**Homo sapiens Gastrokine-1 (GKN1) [Q9NS71]**

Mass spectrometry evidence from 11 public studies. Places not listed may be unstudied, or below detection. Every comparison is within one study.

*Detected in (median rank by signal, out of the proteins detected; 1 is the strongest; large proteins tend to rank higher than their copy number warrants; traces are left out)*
- esophagus  no. 750 of 4700 (2 studies, 120 to 1400)
- blood serum  no. 430 of 1300 (1 study)
- amniotic fluid  no. 510 of 1800 (1 study)
- Burkitt lymphoma tumor  no. 940 of 4900 (1 study)
- kidney  no. 4400 of 6400 (1 study)

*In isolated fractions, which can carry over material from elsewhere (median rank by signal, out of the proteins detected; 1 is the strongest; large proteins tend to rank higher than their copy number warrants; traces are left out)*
- gastric mucus, mucus  no. 83 of 970 (1 study)
- stomach, ultrafiltrate below 10 kDa  no. 110 of 1700 (1 study)

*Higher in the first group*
- extracellular vesicles isolated from human amniotic fluid; term vs second trimester gestation: quantified only in Term (n=6)
- esophageal biopsies from humans; Barrett's esophagus vs normal esophagus: 20x (n=5)
- urine of adult people; CKD stage 3 vs healthy controls: 14x (n=6)
- urine of adult people; CKD stage 5 vs healthy controls: 13x (n=6)

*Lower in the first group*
- low molecular weight protein fraction of human serum; gastric carcinoma after surgery vs healthy controls: 7x (n=13)
- low molecular weight protein fraction of human serum; after surgery vs before surgery in gastric carcinoma patients: 13x (n=13)